**Proteome of a laser-microdissected region (segment 1) of a human breast cancer section [1-573 of 2292]**

Mass spectrometry imaging of lipids was run on a breast cancer tissue section, and the images were used to pick regions within the tumour area for laser microdissection. About 2000 cells were cut from each subregion, on the same section, and analysed by label-free LC-MS/MS. This page covers the first of three imaging-defined segments.

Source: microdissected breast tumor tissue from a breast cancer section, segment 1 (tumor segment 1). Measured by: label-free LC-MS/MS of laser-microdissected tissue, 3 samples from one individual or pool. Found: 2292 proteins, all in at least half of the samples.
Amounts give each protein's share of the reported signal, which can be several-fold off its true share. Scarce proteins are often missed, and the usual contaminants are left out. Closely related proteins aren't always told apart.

1. ACTG1 [P63261] | 3.6%
2. ALB [P02768] | 3.2%
3. KRT8 [P05787] | 2.3%
4. KRT19 [P08727] | 1.6%
5. DSP [P15924] | 1.3%
6. KRT18 [P05783] | 1.2%
7. VIM [P08670] | 1.2%
8. GAPDH [P04406] | 1.1%
9. HBB [P68871] | 1.1%
10. MYH9 [P35579] | 1%
11. COL6A3 [P12111] | 1%
12. COL12A1 [Q99715] | 0.95%
13. TUBA1B [P68363] | 0.93%
14. HSP90AA1 [P07900] | 0.87%
15. ALDOA [P04075] | 0.86%
16. COL1A1 [P02452] | 0.81%
17. TUBB4B [P68371] | 0.81%
18. HBA1 [P69905] | 0.79%
19. SERPINA1 [P01009] | 0.78%
20. HSPA1A/HSPA1B [P0DMV8] | 0.72%
21. FLNA [P21333] | 0.71%
22. EEF1A1/EEF1A1P5 [P68104] | 0.68%
23. POSTN [Q15063] | 0.65%
24. BGN [P21810] | 0.65%
25. ACTN4 [O43707] | 0.63%
26. ANXA2/ANXA2P2 [P07355] | 0.62%
27. HSPA8 [P11142] | 0.62%
28. HSPB1 [P04792] | 0.59%
29. PKM [P14618] | 0.58%
30. PLEC [Q15149] | 0.57%
31. COL1A2 [P08123] | 0.56%
32. LUM [P51884] | 0.54%
33. H4C1 [P62805] | 0.53%
34. LMNA [P02545] | 0.5%
35. ACTC1/ACTA1 [P68032] | 0.48%
36. S100A9 [P06702] | 0.47%
37. FLNB [O75369] | 0.46%
38. AHNAK [Q09666] | 0.45%
39. H2BC14/H2BC15/H2BC9/… [Q99879] | 0.45%
40. LDHA [P00338] | 0.42%
41. HSP90AB1 [P08238] | 0.4%
42. YWHAE [P62258] | 0.4%
43. H2AC14/H2AC12/H2AJ/… [Q99878] | 0.39%
44. RPS27A/UBA52/UBB/… [P62979] | 0.39%
45. TF [P02787] | 0.38%
46. FN1 [P02751] | 0.38%
47. CLTC [Q00610] | 0.37%
48. YWHAZ [P63104] | 0.36%
49. HSPA5 [P11021] | 0.36%
50. JUP [P14923] | 0.36%
51. PDIA3 [P30101] | 0.35%
52. COL6A1 [P12109] | 0.34%
53. ATP5F1B [P06576] | 0.34%
54. RYR2 [Q92736] | 0.34%, seen in 2 of 3
55. EEF2 [P13639] | 0.33%
56. LGALS7 [P47929] | 0.31%
57. EPPK1 [P58107] | 0.31%
58. PRDX1 [Q06830] | 0.3%
59. PGK1 [P00558] | 0.3%
60. FASN [P49327] | 0.29%
61. SPTBN1 [Q01082] | 0.28%
62. HSP90B1 [P14625] | 0.27%
63. HNRNPK [P61978] | 0.27%
64. CFL1 [P23528] | 0.27%
65. RTTN [Q86VV8] | 0.26%
66. HNRNPA2B1 [P22626] | 0.26%
67. HSPD1 [P10809] | 0.26%
68. HSD17B4 [P51659] | 0.26%
69. ATP5F1A [P25705] | 0.25%
70. VCP [P55072] | 0.25%
71. COL6A2 [P12110] | 0.25%
72. HSPA9 [P38646] | 0.24%
73. P4HB [P07237] | 0.23%
74. STAT1 [P42224] | 0.23%
75. CTSD [P07339] | 0.23%
76. C3 [P01024] | 0.23%
77. ENO1 [P06733] | 0.23%
78. NME2 [P22392] | 0.23%
79. GDI2 [P50395] | 0.22%
80. HOOK1 [Q9UJC3] | 0.22%
81. VDAC1 [P21796] | 0.22%
82. TPM3 [P06753] | 0.21%
83. ANXA6 [P08133] | 0.21%
84. NAT1 [P18440] | 0.21%
85. IQGAP1 [P46940] | 0.2%
86. IGHG1 [P01857] | 0.2%
87. LAP3 [P28838] | 0.19%
88. PRDX6 [P30041] | 0.19%
89. DYNC1H1 [Q14204] | 0.19%
90. PFN1 [P07737] | 0.19%
91. HNRNPM [P52272] | 0.19%
92. H3-3A [P84243] | 0.19%
93. CNDP2 [Q96KP4] | 0.18%
94. IGHM [P01871] | 0.18%
95. ANXA5 [P08758] | 0.18%
96. TYMP [P19971] | 0.18%
97. DCN [P07585] | 0.18%
98. ACTN1 [P12814] | 0.18%
99. MX1 [P20591] | 0.18%
100. C4A [P0C0L4] | 0.17%
101. CANX [P27824] | 0.17%
102. IDH2 [P48735] | 0.17%
103. TLN1 [Q9Y490] | 0.17%
104. HP [P00738] | 0.17%
105. APOA1 [P02647] | 0.16%
106. P0DOX7 – Immunoglobulin kappa light chain | 0.16%
107. PPIA [P62937] | 0.16%
108. UBA1 [P22314] | 0.16%
109. SYNE1 [Q8NF91] | 0.16%
110. MACROH2A1 [O75367] | 0.16%
111. VCL [P18206] | 0.16%
112. HNRNPU [Q00839] | 0.16%
113. POF1B [Q8WVV4] | 0.15%
114. UGDH [O60701] | 0.15%
115. CCT3 [P49368] | 0.15%
116. FKBP4 [Q02790] | 0.15%
117. TUBB2A/TUBB2B [Q13885] | 0.15%
118. MYL6 [P60660] | 0.15%
119. FBN1 [P35555] | 0.15%
120. KTN1 [Q86UP2] | 0.14%
121. EIF4A1 [P60842] | 0.14%
122. CCT2 [P78371] | 0.14%
123. HNRNPA3 [P51991] | 0.14%
124. MDH2 [P40926] | 0.13%
125. S100A8 [P05109] | 0.13%
126. IFITM3 [Q01628] | 0.13%
127. PRDX2 [P32119] | 0.13%
128. CRABP2 [P29373] | 0.13%
129. CCT8 [P50990] | 0.13%
130. TUBB [P07437] | 0.13%
131. HADHA [P40939] | 0.13%
132. ASAH1 [Q13510] | 0.13%
133. SORD [Q00796] | 0.13%
134. SERPINH1 [P50454] | 0.13%
135. TPI1 [P60174] | 0.12%
136. WDR1 [O75083] | 0.12%
137. YWHAB [P31946] | 0.12%
138. RACK1 [P63244] | 0.12%
139. TAGLN2 [P37802] | 0.12%
140. GPI [P06744] | 0.12%
141. GSN [P06396] | 0.12%
142. CYB5A [P00167] | 0.12%
143. NCL [P19338] | 0.12%
144. ALDOC [P09972] | 0.12%
145. FABP5 [Q01469] | 0.11%
146. RPLP2 [P05387] | 0.11%
147. TRIM28 [Q13263] | 0.11%
148. PCBP1 [Q15365] | 0.11%
149. HNRNPC/HNRNPCL4/HNRNPCL3/… [P07910] | 0.11%
150. CAP1 [Q01518] | 0.11%
151. GANAB [Q14697] | 0.11%
152. MSN [P26038] | 0.11%
153. PKP1 [Q13835] | 0.11%
154. FGB [P02675] | 0.11%
155. SQOR [Q9Y6N5] | 0.11%
156. ILF3 [Q12906] | 0.11%
157. PSME1 [Q06323] | 0.11%
158. RPS4X [P62701] | 0.11%
159. RPS3 [P23396] | 0.11%
160. HK1 [P19367] | 0.11%
161. TKT [P29401] | 0.11%
162. RPL4 [P36578] | 0.11%
163. APOO [Q9BUR5] | 0.11%
164. COPA [P53621] | 0.11%
165. CAPG [P40121] | 0.1%
166. SFN [P31947] | 0.1%
167. HSPE1 [P61604] | 0.1%
168. SLC25A5 [P05141] | 0.1%
169. H2BC21/H2BC3/H2BC17/… [Q16778] | 0.1%
170. NPM1 [P06748] | 0.1%
171. SH3BGRL [O75368] | 0.1%
172. RNH1 [P13489] | 0.1%
173. RPLP0/RPLP0P6 [P05388] | 0.1%
174. PPP2R1A [P30153] | 0.1%
175. HECTD1 [Q9ULT8] | 0.1%
176. ITIH1 [P19827] | 0.1%
177. CALR [P27797] | 0.099%
178. HNRNPH1 [P31943] | 0.098%
179. IGHG3 [P01860] | 0.097%
180. PPL [O60437] | 0.096%
181. XIRP2 [A4UGR9] | 0.096%
182. OCIAD1 [Q9NX40] | 0.096%
183. DHX9 [Q08211] | 0.095%
184. TAGLN [Q01995] | 0.095%
185. CAND1 [Q86VP6] | 0.095%
186. HNRNPA1/HNRNPA1L2 [P09651] | 0.095%
187. MCCC2 [Q9HCC0] | 0.095%
188. AGR3 [Q8TD06] | 0.094%
189. COL3A1 [P02461] | 0.094%
190. PRKDC [P78527] | 0.093%
191. YWHAH [Q04917] | 0.093%
192. MVP [Q14764] | 0.093%
193. TALDO1 [P37837] | 0.092%
194. GSTP1 [P09211] | 0.092%
195. CCT4 [P50991] | 0.092%
196. ASPN [Q9BXN1] | 0.092%
197. DDX39B [Q13838] | 0.091%
198. PABPC1 [P11940] | 0.091%
199. EEF1G [P26641] | 0.09%
200. IFIT1 [P09914] | 0.09%
201. ARMT1 [Q9H993] | 0.089%
202. A2M [P01023] | 0.089%
203. LGALS3BP [Q08380] | 0.088%
204. CAPNS1 [P04632] | 0.088%
205. ACADSB [P45954] | 0.088%
206. FGG [P02679] | 0.087%
207. CLIC1 [O00299] | 0.087%
208. GMFG [O60234] | 0.087%
209. DDX17 [Q92841] | 0.086%
210. ACTR3 [P61158] | 0.086%
211. CCT5 [P48643] | 0.086%
212. ANXA1 [P04083] | 0.086%
213. RPL7A [P62424] | 0.085%
214. TCP1 [P17987] | 0.085%
215. CAT [P04040] | 0.084%
216. RPSA [P08865] | 0.084%
217. SERPINB5 [P36952] | 0.084%, seen in 2 of 3
218. LMNB1 [P20700] | 0.083%
219. CTNNA1 [P35221] | 0.083%
220. PPIB [P23284] | 0.083%
221. GLUD1/GLUD2 [P00367] | 0.083%
222. HLA-A [P04439] | 0.083%
223. MDH1 [P40925] | 0.082%
224. LCP1 [P13796] | 0.082%
225. PYGB [P11216] | 0.081%
226. THBS1 [P07996] | 0.081%
227. ISG15 [P05161] | 0.081%
228. ATIC [P31939] | 0.081%
229. HSPA4 [P34932] | 0.08%
230. OAS3 [Q9Y6K5] | 0.08%
231. MATR3 [P43243] | 0.08%
232. AHNAK2 [Q8IVF2] | 0.08%
233. PDIA6 [Q15084] | 0.08%
234. NUMA1 [Q14980] | 0.08%
235. XRCC6 [P12956] | 0.08%
236. PHB1 [P35232] | 0.08%
237. PHB2 [Q99623] | 0.079%
238. APOB [P04114] | 0.079%
239. IDE [P14735] | 0.079%
240. STIP1 [P31948] | 0.079%
241. AGR2 [O95994] | 0.079%
242. PEBP1 [P30086] | 0.078%
243. PTBP1 [P26599] | 0.078%
244. DSTN [P60981] | 0.078%
245. EVPL [Q92817] | 0.077%
246. PGAM1 [P18669] | 0.076%
247. ARPC2 [O15144] | 0.076%
248. AHCY [P23526] | 0.075%
249. EZR [P15311] | 0.075%
250. EPRS1 [P07814] | 0.075%
251. OGN [P20774] | 0.074%
252. PSAP [P07602] | 0.074%
253. MYO6 [Q9UM54] | 0.074%
254. TJP2 [Q9UDY2] | 0.073%
255. RARS1 [P54136] | 0.073%
256. RRBP1 [Q9P2E9] | 0.073%
257. VDAC2 [P45880] | 0.072%
258. PRDX5 [P30044] | 0.072%
259. RPN1 [P04843] | 0.072%
260. SELENBP1 [Q13228] | 0.072%
261. LGALS1 [P09382] | 0.072%
262. COL14A1 [Q05707] | 0.072%
263. MYH14 [Q7Z406] | 0.072%
264. YWHAQ [P27348] | 0.071%
265. CKAP4 [Q07065] | 0.071%
266. CCT6A [P40227] | 0.071%
267. TXN [P10599] | 0.071%
268. IGLC3/IGLC2/IGLC6 [P0DOY3] | 0.071%
269. SET/SETSIP [Q01105] | 0.071%
270. H1-4 [P10412] | 0.071%
271. CALM3/CALM2/CALM1 [P0DP25] | 0.07%
272. RNF213 [Q63HN8] | 0.07%
273. CYB5R1 [Q9UHQ9] | 0.07%
274. RPL5 [P46777] | 0.069%
275. RPS3A [P61247] | 0.069%
276. ARF3/ARF1 [P61204] | 0.069%
277. NNT [Q13423] | 0.068%
278. PRKCSH [P14314] | 0.068%
279. PDIA4 [P13667] | 0.068%
280. SERPINA3 [P01011] | 0.068%
281. CROCC [Q5TZA2] | 0.068%
282. RPL6 [Q02878] | 0.068%
283. HNRNPR [O43390] | 0.068%
284. PDCD6IP [Q8WUM4] | 0.068%
285. NAGK [Q9UJ70] | 0.067%
286. CCT7 [Q99832] | 0.067%
287. CAPN1 [P07384] | 0.067%
288. CSTB [P04080] | 0.067%
289. ANXA4 [P09525] | 0.066%
290. ALDH9A1 [P49189] | 0.066%
291. COPG1 [Q9Y678] | 0.066%
292. AZGP1 [P25311] | 0.066%
293. ACTR2 [P61160] | 0.066%
294. RAB1A [P62820] | 0.066%
295. PLS3 [P13797] | 0.066%
296. EEF1D [P29692] | 0.065%
297. RPS18 [P62269] | 0.065%
298. HNRNPL [P14866] | 0.065%
299. SPTAN1 [Q13813] | 0.064%
300. TNC [P24821] | 0.064%
301. MGST1 [P10620] | 0.064%
302. BLVRB [P30043] | 0.064%
303. PA2G4 [Q9UQ80] | 0.064%
304. ATP1A1 [P05023] | 0.063%
305. RNPEP [Q9H4A4] | 0.063%
306. VDAC3 [Q9Y277] | 0.063%
307. NAPA [P54920] | 0.063%
308. IGHG2 [P01859] | 0.063%
309. DNAH3 [Q8TD57] | 0.062%
310. CRIP1 [P50238] | 0.062%
311. RPS9 [P46781] | 0.062%
312. TPM4 [P67936] | 0.062%
313. IDH1 [O75874] | 0.062%
314. CS [O75390] | 0.062%
315. EEF1B2 [P24534] | 0.062%
316. XRCC5 [P13010] | 0.061%
317. TMED9 [Q9BVK6] | 0.06%
318. ACOX3 [O15254] | 0.06%
319. TUFM [P49411] | 0.06%
320. RAB7A [P51149] | 0.06%
321. RIGI [O95786] | 0.06%
322. COPB1 [P53618] | 0.06%
323. TTLL12 [Q14166] | 0.06%
324. PARP1 [P09874] | 0.059%
325. GPD2 [P43304] | 0.059%
326. APMAP [Q9HDC9] | 0.059%
327. DGAT1 [O75907] | 0.059%
328. RAB11B/RAB11A [Q15907] | 0.059%
329. PSME2 [Q9UL46] | 0.059%
330. NONO [Q15233] | 0.059%
331. CAPZB [P47756] | 0.059%
332. SFPQ [P23246] | 0.058%
333. THBS2 [P35442] | 0.058%
334. IVL [P07476] | 0.058%, seen in 2 of 3
335. FBP1 [P09467] | 0.057%
336. HNRNPD [Q14103] | 0.057%
337. RAB6A [P20340] | 0.057%
338. IFIT3 [O14879] | 0.056%
339. ITIH2 [P19823] | 0.056%
340. SND1 [Q7KZF4] | 0.056%
341. HLA-C [P10321] | 0.055%
342. NIBAN2 [Q96TA1] | 0.055%
343. MIF [P14174] | 0.054%
344. RAB18 [Q9NP72] | 0.054%
345. RPS8 [P62241] | 0.054%
346. CRISPLD1 [Q9H336] | 0.054%
347. COPB2 [P35606] | 0.054%
348. MYL9 [P24844] | 0.053%
349. SAMHD1 [Q9Y3Z3] | 0.053%
350. RPL12 [P30050] | 0.053%
351. TGFBI [Q15582] | 0.053%
352. PSMA6 [P60900] | 0.053%
353. AKR1A1 [P14550] | 0.052%
354. TGM2 [P21980] | 0.052%
355. CFB [P00751] | 0.052%
356. FGA [P02671] | 0.052%
357. BLMH [Q13867] | 0.051%
358. HADHB [P55084] | 0.051%
359. RPS16 [P62249] | 0.051%
360. DDB1 [Q16531] | 0.051%
361. SLC25A24 [Q6NUK1] | 0.051%
362. ILF2 [Q12905] | 0.05%
363. PRELP [P51888] | 0.05%
364. USP5 [P45974] | 0.05%
365. FUS [P35637] | 0.05%
366. RTN4 [Q9NQC3] | 0.05%
367. PSMA1 [P25786] | 0.05%
368. HNRNPUL2 [Q1KMD3] | 0.05%
369. HDLBP [Q00341] | 0.05%
370. DPYSL3 [Q14195] | 0.05%
371. SEC23B [Q15437] | 0.05%
372. ATP6V1A [P38606] | 0.049%
373. HBD [P02042] | 0.048%
374. OAS2 [P29728] | 0.048%
375. EIF5A/EIF5AL1/EIF5A2 [P63241] | 0.048%
376. RPS15A [P62244] | 0.048%
377. CAPS [Q13938] | 0.048%
378. PREX1 [Q8TCU6] | 0.048%
379. UQCRC2 [P22695] | 0.048%
380. HNRNPF [P52597] | 0.047%
381. ABCD3 [P28288] | 0.047%
382. ATP2A2 [P16615] | 0.047%
383. GDI1 [P31150] | 0.047%
384. PRDX3 [P30048] | 0.047%
385. SLC12A2 [P55011] | 0.047%
386. DNPEP [Q9ULA0] | 0.047%
387. DPT [Q07507] | 0.047%
388. RPS7 [P62081] | 0.046%
389. RPLP1 [P05386] | 0.046%
390. SSB [P05455] | 0.046%
391. DARS1 [P14868] | 0.046%
392. PSMA7 [O14818] | 0.046%
393. PARP10 [Q53GL7] | 0.046%
394. AEBP1 [Q8IUX7] | 0.045%
395. GLUL [P15104] | 0.045%
396. DDX3X/DDX3Y [O00571] | 0.045%
397. RPS12 [P25398] | 0.045%
398. CAPZA1 [P52907] | 0.045%
399. RPL10A [P62906] | 0.045%
400. HPX [P02790] | 0.045%
401. MAP4 [P27816] | 0.044%
402. HDGF [P51858] | 0.044%
403. TMED10 [P49755] | 0.044%
404. VAT1 [Q99536] | 0.044%
405. GOT2 [P00505] | 0.044%
406. RPS2 [P15880] | 0.043%
407. RAB2A/RAB2B [P61019] | 0.043%
408. LMAN2 [Q12907] | 0.043%
409. NPEPPS [P55786] | 0.043%
410. SEC22B [O75396] | 0.043%
411. NOP56 [O00567] | 0.043%
412. GSTK1 [Q9Y2Q3] | 0.043%
413. EIF2S3/EIF2S3B [P41091] | 0.043%
414. RPN2 [P04844] | 0.043%
415. BLVRA [P53004] | 0.043%
416. LRRC59 [Q96AG4] | 0.043%
417. GRHPR [Q9UBQ7] | 0.042%
418. ALDH2 [P05091] | 0.042%
419. UBE2N [P61088] | 0.042%
420. RBMX/RBMXL1 [P38159] | 0.042%
421. RPS5 [P46782] | 0.042%
422. VCAN [P13611] | 0.042%
423. TPM1 [P09493] | 0.042%
424. S100A11 [P31949] | 0.041%
425. KPNB1 [Q14974] | 0.041%
426. DDX1 [Q92499] | 0.041%
427. PFKL [P17858] | 0.041%
428. RPL7 [P18124] | 0.041%
429. QARS1 [P47897] | 0.041%
430. PLIN3 [O60664] | 0.041%
431. RPS14 [P62263] | 0.041%
432. SRSF1 [Q07955] | 0.041%
433. HSD17B10 [Q99714] | 0.041%
434. RPS13 [P62277] | 0.04%
435. PPP1CB [P62140] | 0.04%
436. PCBP2 [Q15366] | 0.04%
437. CTNND1 [O60716] | 0.04%
438. GNAI2 [P04899] | 0.04%
439. GSR [P00390] | 0.04%
440. ADAR [P55265] | 0.04%
441. CTSB [P07858] | 0.04%
442. SYNCRIP [O60506] | 0.04%
443. NOP58 [Q9Y2X3] | 0.039%
444. SEC31A [O94979] | 0.039%
445. PARK7 [Q99497] | 0.039%
446. MYOF [Q9NZM1] | 0.039%
447. SUB1 [P53999] | 0.039%
448. CKB [P12277] | 0.039%
449. ARG1 [P05089] | 0.039%
450. HINT1 [P49773] | 0.039%
451. SERPINF1 [P36955] | 0.039%
452. LETM1 [O95202] | 0.039%
453. TPP1 [O14773] | 0.039%
454. ARCN1 [P48444] | 0.039%
455. SLC25A3 [Q00325] | 0.039%
456. TXNDC5 [Q8NBS9] | 0.039%
457. FBL [P22087] | 0.039%
458. GSTO1 [P78417] | 0.039%
459. RPL23A [P62750] | 0.039%
460. GNB2 [P62879] | 0.039%
461. PSMD2 [Q13200] | 0.039%
462. RPL18 [Q07020] | 0.039%
463. EIF3A [Q14152] | 0.039%
464. RPL27A [P46776] | 0.038%
465. NANS [Q9NR45] | 0.038%
466. ERP29 [P30040] | 0.038%
467. CAPN2 [P17655] | 0.038%
468. DBI [P07108] | 0.038%
469. KIF5B [P33176] | 0.038%
470. LTA4H [P09960] | 0.038%
471. PDCD4 [Q53EL6] | 0.038%
472. RPL13 [P26373] | 0.038%
473. PSMD3 [O43242] | 0.038%
474. EFHD2 [Q96C19] | 0.038%
475. RPL15 [P61313] | 0.038%
476. HNRNPAB [Q99729] | 0.037%
477. KHSRP [Q92945] | 0.037%
478. HMGB1/HMGB1P1 [P09429] | 0.037%
479. RTCB [Q9Y3I0] | 0.037%
480. PGLS [O95336] | 0.037%
481. SPTBN2 [O15020] | 0.036%, seen in 2 of 3
482. RPL8 [P62917] | 0.036%
483. ECHS1 [P30084] | 0.036%
484. QDPR [P09417] | 0.036%
485. PSMB3 [P49720] | 0.036%
486. ARPC4 [P59998] | 0.036%
487. PSMA5 [P28066] | 0.036%
488. ACO2 [Q99798] | 0.036%
489. PYGL [P06737] | 0.036%
490. RPS11 [P62280] | 0.036%
491. OTUB1 [Q96FW1] | 0.036%
492. IMMT [Q16891] | 0.035%
493. DDOST [P39656] | 0.035%
494. RPS19 [P39019] | 0.035%
495. EIF2S1 [P05198] | 0.035%
496. RPL3 [P39023] | 0.035%
497. GBP1 [P32455] | 0.035%
498. CBX3 [Q13185] | 0.035%
499. PSMB1 [P20618] | 0.035%
500. FH [P07954] | 0.035%
501. ARHGAP1 [Q07960] | 0.035%
502. PDXDC1 [Q6P996] | 0.034%
503. RPS6 [P62753] | 0.034%
504. LDHB [P07195] | 0.034%
505. ATP5PO [P48047] | 0.034%
506. PCYOX1 [Q9UHG3] | 0.034%
507. XPO1 [O14980] | 0.034%
508. RPL11 [P62913] | 0.034%
509. LRBA [P50851] | 0.034%
510. PSMD6 [Q15008] | 0.034%
511. LMNB2 [Q03252] | 0.034%
512. LGALS3 [P17931] | 0.033%
513. DHX15 [O43143] | 0.033%
514. RHOC [P08134] | 0.033%
515. MUC1 [P15941] | 0.033%
516. YWHAG [P61981] | 0.033%
517. SF3B3 [Q15393] | 0.033%
518. EML4 [Q9HC35] | 0.033%
519. EIF3B [P55884] | 0.033%
520. NAMPT [P43490] | 0.033%
521. RPL27 [P61353] | 0.033%
522. MYO1B [O43795] | 0.033%
523. MYL12A/MYL12B [P19105] | 0.033%
524. SCARB2 [Q14108] | 0.033%
525. ARPC1B [O15143] | 0.032%
526. RPL9 [P32969] | 0.032%
527. CFH [P08603] | 0.032%
528. RPL18A [Q02543] | 0.032%
529. APEX1 [P27695] | 0.032%
530. PCM1 [Q15154] | 0.032%
531. RPL23 [P62829] | 0.032%
532. RPL22 [P35268] | 0.032%
533. ANP32A [P39687] | 0.032%
534. PTGES3 [Q15185] | 0.031%
535. PSMD1 [Q99460] | 0.031%
536. FAM120A [Q9NZB2] | 0.031%
537. SEPTIN2 [Q15019] | 0.031%
538. PSMD11 [O00231] | 0.031%
539. NHERF1 [O14745] | 0.031%
540. CLU [P10909] | 0.031%
541. PSMC3 [P17980] | 0.031%
542. CALD1 [Q05682] | 0.031%
543. SRSF7 [Q16629] | 0.03%
544. ATP5F1C [P36542] | 0.03%
545. SULT2B1 [O00204] | 0.03%
546. RCN1 [Q15293] | 0.03%
547. CYB5R3 [P00387] | 0.03%
548. PPA1 [Q15181] | 0.03%
549. SEPTIN7 [Q16181] | 0.03%
550. MTHFD1 [P11586] | 0.03%
551. AP1B1 [Q10567] | 0.03%
552. COMT [P21964] | 0.03%
553. ACADVL [P49748] | 0.029%
554. BCAP31 [P51572] | 0.029%
555. PSMC6 [P62333] | 0.029%
556. NDUFS1 [P28331] | 0.029%
557. CPNE3 [O75131] | 0.029%
558. ERGIC1 [Q969X5] | 0.029%
559. PAICS [P22234] | 0.029%
560. OLA1 [Q9NTK5] | 0.029%
561. HNRNPA0 [Q13151] | 0.029%
562. PSMB8 [P28062] | 0.029%
563. RPS17 [P08708] | 0.029%
564. SCP2 [P22307] | 0.029%
565. PTMA [P06454] | 0.029%
566. RAN [P62826] | 0.029%
567. CCAR2 [Q8N163] | 0.029%
568. GC [P02774] | 0.028%
569. G3BP1 [Q13283] | 0.028%
570. PSMA2 [P25787] | 0.028%
571. PNP [P00491] | 0.028%
572. IARS1 [P41252] | 0.028%
573. TMEM205 [Q6UW68] | 0.028%

Luminal epithelial keratins (KRT8, KRT18, KRT19) and desmoplakin sit near the top, together with stromal collagens, periostin and vimentin, as expected for a carcinoma with its surrounding stroma. Albumin, haemoglobins, alpha-1-antitrypsin and transferrin come from blood and interstitial fluid held in the tissue. The three replicates are subregions of the same section from a single patient, not separate individuals.